**UBXN4 UBX domain protein 4 in Sus scrofa**

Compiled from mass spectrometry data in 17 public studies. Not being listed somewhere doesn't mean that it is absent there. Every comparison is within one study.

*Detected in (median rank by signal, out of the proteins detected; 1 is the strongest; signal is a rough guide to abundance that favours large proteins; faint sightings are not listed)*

endometrium — #1400 of 5100 (1 study)
pancreatic ductal organoids — #1800 of 8300 (1 study)
IPEC-J2 cells — #900 of 2000 (1 study)
pancreas — #1700 of 6500 (2 studies, 1600 to 1900)
IPEC-J2 cells (Sus scrofa with Salmonella enterica) — #1000 of 2100 (1 study)
cecum — #1400 of 3500 (1 study)
granulosa cells — #1600 of 3700 (2 studies, 1500 to 1700)
jejunum — #1500 of 3500 (1 study)
left ventricle — #1900 of 5000 (1 study)
right ventricle — #1900 of 5000 (1 study)
liver — #2000 of 5600 (1 study)
left atrium — #2000 of 5200 (1 study)
right atrium — #2100 of 5200 (1 study)
ileum — #1800 of 3300 (1 study)
anterior pituitary cells — #2600 of 6400 (1 study)
heart left ventricle — #1900 of 3500 (1 study)
lung — #2300 of 4600 (1 study)
kidney — #2100 of 3300 (1 study)
longissimus dorsi muscle — #2600 of 5100 (1 study)
pituitary gland — #3500 of 6400 (1 study)
lung — #3400 of 6100 (1 study)